Title: KPN_00488 (5-hydroxyisourate hydrolase), Klebsiella pneumoniae [A6T5R7]

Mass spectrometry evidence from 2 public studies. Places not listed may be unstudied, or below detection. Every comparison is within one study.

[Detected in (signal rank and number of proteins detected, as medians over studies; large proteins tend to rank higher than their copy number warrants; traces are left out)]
cultured cells	rank 660 of 1900 (2 studies, 60 to 1300)

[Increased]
PaDBS1R1 (5.8 µmol/L) vs untreated, in sensitive strain — PaDBS1R1-sensitive Klebsiella pneumoniae grown in LB medium — 1.6x (n=3)

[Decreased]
resistant vs sensitive strain, both grown with 5.8 µmol/L PaDBS1R1 — PaDBS1R1-resistant Klebsiella pneumoniae grown in LB medium vs PaDBS1R1-sensitive Klebsiella pneumoniae grown in LB medium — 2.1x (n=3)